**SLAIN motif family member 2 (SLAIN2), Sus scrofa [ENSSSCP00000009402]**

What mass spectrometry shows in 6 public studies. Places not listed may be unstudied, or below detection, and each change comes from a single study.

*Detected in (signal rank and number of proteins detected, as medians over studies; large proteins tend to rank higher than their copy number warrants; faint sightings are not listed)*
• left ventricle	#2500 of 5000 (1 study)
• left atrium	#2700 of 5200 (1 study)
• right ventricle	#2700 of 5000 (1 study)
• right atrium	#2700 of 5200 (1 study)
• pancreatic ductal organoids	#4200 of 8300 (1 study)
• lung	#3200 of 4600 (1 study)
• pancreas	#3800 of 6500 (2 studies, 3800 to 3900)

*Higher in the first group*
• 6 months vs 0 months old, large-body Lijiang pigs [longissimus dorsi muscle of large-body Lijiang pigs]: 1.5× (n=3)
• 6 months vs 0 months old, small-body Lijiang pigs [longissimus dorsi muscle of small-body Lijiang pigs]: 1.6× (n=3)